== TIMM44 (Mitochondrial import inner membrane translocase subunit TIM44), Bos taurus ==

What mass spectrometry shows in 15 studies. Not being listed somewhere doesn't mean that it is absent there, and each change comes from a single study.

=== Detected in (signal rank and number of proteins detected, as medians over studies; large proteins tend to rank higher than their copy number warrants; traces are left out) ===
- 8-12 cell embryo — rank 120 of 1600 (1 study)
- 4-6 cell embryo — rank 130 of 1600 (1 study)
- embryo — rank 180 of 1700 (1 study)
- kidney — rank 600 of 5200 (1 study)
- granulosa cells — rank 720 of 4100 (1 study)
- myoblasts — rank 800 of 4800 (1 study)
- oocytes — rank 350 of 840 (1 study)
- blastocyst — rank 580 of 2200 (2 studies, 230 to 920)
- MDBK cells (Bos taurus with Caprine alphaherpesvirus 1) — rank 710 of 3100 (1 study)
- MDBK cells — rank 730 of 3100 (1 study)
- sperm — rank 700 of 2500 (1 study)
- rumen epithelium — rank 1200 of 3000 (1 study)
- arcuate nucleus — rank 1500 of 4300 (1 study)
- testis — rank 1700 of 4400 (1 study)
- anterior pituitary — rank 2100 of 3800 (1 study)
- submandibular gland — rank 2100 of 3100 (1 study)

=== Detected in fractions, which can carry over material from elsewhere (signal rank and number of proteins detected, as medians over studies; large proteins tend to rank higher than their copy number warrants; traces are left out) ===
- heart, mitochondria — rank 370 of 3500 (1 study)